## Cavia porcellus SCRN1 Uncharacterized protein

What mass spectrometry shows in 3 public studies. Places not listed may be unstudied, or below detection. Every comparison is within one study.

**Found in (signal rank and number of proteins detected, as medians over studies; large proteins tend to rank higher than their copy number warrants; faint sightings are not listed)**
retina: #390 of 6600 (1 study)
choroid: #1100 of 6700 (1 study)
sclera: #1300 of 6100 (1 study)
cochlea: #810 of 1300 (1 study)

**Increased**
aortic constriction plus isoproterenol heart failure vs sham control — left ventricle free wall of guinea pig hearts — 1.3-fold (n=4)